**VPS37 C-terminal domain-containing protein (VPS37C) in Gallus gallus**

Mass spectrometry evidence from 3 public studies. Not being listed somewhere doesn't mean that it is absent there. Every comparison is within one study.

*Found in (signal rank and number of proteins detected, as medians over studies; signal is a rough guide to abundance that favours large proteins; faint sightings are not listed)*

- midbrain: #2500 of 5800 (1 study)
- DT40 cells: #3900 of 6100 (1 study)

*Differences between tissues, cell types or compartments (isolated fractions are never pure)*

- migrasomes (collagen) vs cell body, in Gallus gallus embryo cells: 1.4-fold higher (n=3)